EF-hand domain-containing protein (Tc00.1047053507165.30) in Trypanosoma cruzi

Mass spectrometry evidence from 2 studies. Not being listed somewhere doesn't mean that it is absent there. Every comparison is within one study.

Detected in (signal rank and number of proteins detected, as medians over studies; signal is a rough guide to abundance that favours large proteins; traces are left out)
cultured cells  no. 920 of 1900 (1 study)
cultured cells (Trypanosoma cruzi with Rattus norvegicus)  no. 1300 of 3100 (1 study)
cultured cells  no. 1200 of 2600 (2 studies, 820 to 1600)

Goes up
metacyclic trypomastigotes vs epimastigotes — Trypanosoma cruzi Sylvio X10 metacyclic trypomastigotes purified from culture vs Trypanosoma cruzi Sylvio X10 epimastigotes from axenic culture — 3.1x (n=4)
cell-derived trypomastigotes vs epimastigotes — Trypanosoma cruzi Sylvio X10 cell culture-derived trypomastigotes from infected H9-C2 cardiomyocyte cultures vs Trypanosoma cruzi Sylvio X10 epimastigotes from axenic culture — 3.6x (n=4)